**Photosystem II 22 kDa protein, chloroplastic (VIT_18s0001g02740) in Vitis vinifera [E0CR63]**

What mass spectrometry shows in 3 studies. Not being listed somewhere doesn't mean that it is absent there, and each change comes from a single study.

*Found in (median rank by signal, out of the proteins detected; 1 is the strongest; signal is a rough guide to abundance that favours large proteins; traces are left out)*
- young leaf | rank 33 of 2400 (1 study)
- young leaf (Vitis vinifera with Grapevine red blotch virus) | rank 34 of 2400 (1 study)
- leaf (Vitis vinifera with Grapevine red blotch virus) | rank 70 of 3000 (1 study)
- leaf petiole | rank 92 of 3900 (1 study)
- leaf | rank 86 of 2900 (1 study)
- leaf petiole (Vitis vinifera with Grapevine red blotch virus) | rank 140 of 4000 (1 study)
- berry skin (Vitis vinifera with Vitis berlandieri with Vitis riparia) | rank 210 of 1000 (1 study)
- berry skin | rank 220 of 1000 (1 study)
- berry skin (Vitis vinifera with Vitis labrusca) | rank 240 of 820 (1 study)
- berry mesocarp | rank 320 of 1400 (1 study)

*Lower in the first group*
- veraison vs pre-veraison — berry mesocarp of Niagara Rosada grapevine — 3.1× (n=3)
- post-veraison vs pre-veraison — berry mesocarp of Niagara Rosada grapevine — 3.5× (n=3)